Pseudomonas aeruginosa Tellurite resistance protein TerB (PA14_28820) [A0A0H2ZCG3]

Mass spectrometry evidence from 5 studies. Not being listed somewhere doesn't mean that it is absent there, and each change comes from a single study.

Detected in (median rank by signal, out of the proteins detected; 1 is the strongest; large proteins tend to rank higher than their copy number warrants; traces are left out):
- cultured cells — rank 1700 of 2700 (4 studies, 1100 to 2400)

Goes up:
- nutrient-replete growth vs 48 h nitrogen starvation [Pseudomonas aeruginosa UCBPP-PA14 cells in MOPS minimal medium]: 3.7-fold (n=4)
- 6 h vs 1 h of growth [Pseudomonas aeruginosa PA14 liquid cultures]: 1.6-fold (n=4)

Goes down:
- 24 h carbon starvation (after nitrogen starvation) vs 48 h nitrogen starvation [Pseudomonas aeruginosa UCBPP-PA14 cells in MOPS minimal medium]: 3.7-fold (n=4)